== Polar metabolite changes in human K562 cells given inosine in folate-replete medium ==

Human K562 erythroleukemia cells in high-folate (2,000 nM) RPMI were given 100 µM inosine and compared with vehicle-treated cells. Inosine is cleaved to hypoxanthine, which HGPRT converts into IMP. This salvage route supplies purines without de novo synthesis.

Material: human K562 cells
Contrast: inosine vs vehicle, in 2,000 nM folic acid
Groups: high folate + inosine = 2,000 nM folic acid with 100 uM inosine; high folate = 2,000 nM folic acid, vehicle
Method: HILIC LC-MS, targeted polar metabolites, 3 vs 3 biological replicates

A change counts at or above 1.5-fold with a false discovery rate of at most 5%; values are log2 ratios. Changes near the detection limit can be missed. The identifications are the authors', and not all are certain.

Of 90 compounds compared, 5 were higher and 5 lower in “high folate + inosine” than in “high folate”.

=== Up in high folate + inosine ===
Hypoxanthine [+9.9, 3/3 agree, q=2e-10]
Carbamoylaspartic acid [+2.6, 3/3 agree, q=2e-07]
dATP [+1.2, 3/3 agree, q=3e-05]
ADP [+1.0, 3/3 agree, q=0.0007]
ATP [+0.8, 3/3 agree, q=0.002]

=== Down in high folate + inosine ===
Ribose 1-phosphate [-1.0, 3/3 agree, q=5e-06]
IMP [-1.0, 3/3 agree, q=2e-05]
UMP [-0.9, 3/3 agree, q=4e-05]
UTP [-0.7, 3/3 agree, q=0.004]

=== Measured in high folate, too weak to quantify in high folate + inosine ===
Glycineamide ribonucleotide [3/3 replicates]

Hypoxanthine rises by nearly three orders of magnitude, and adenine nucleotides (ATP, ADP, dATP) increase. GAR, an early intermediate of de novo purine synthesis, was not detected with inosine, which fits feedback suppression of the de novo pathway once salvage supplies purines.